**Oryza sativa HEMC Porphobilinogen deaminase, chloroplastic**

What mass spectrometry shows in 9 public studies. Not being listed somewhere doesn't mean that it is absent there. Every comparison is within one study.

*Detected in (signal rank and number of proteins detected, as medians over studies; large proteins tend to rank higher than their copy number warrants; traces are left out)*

- shoot | rank 97 of 4300 (1 study)
- shoot (Oryza sativa with Rhizoctonia solani) | rank 100 of 4300 (1 study)
- leaf | rank 420 of 6800 (6 studies, 78 to 1000)
- leaf (Oryza sativa with Magnaporthe oryzae) | rank 300 of 2300 (1 study)
- seedling | rank 530 of 4200 (1 study)
- cultured cells | rank 1200 of 1900 (1 study)
- seed | rank 4100 of 6000 (1 study)

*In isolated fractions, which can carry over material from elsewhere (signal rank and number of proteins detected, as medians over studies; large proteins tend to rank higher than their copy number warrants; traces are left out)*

- shoot, extracellular vesicles | rank 910 of 3900 (1 study)

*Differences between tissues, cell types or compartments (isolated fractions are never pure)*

- seed vs leaf, in Oryza sativa: 7.2-fold lower (n=3)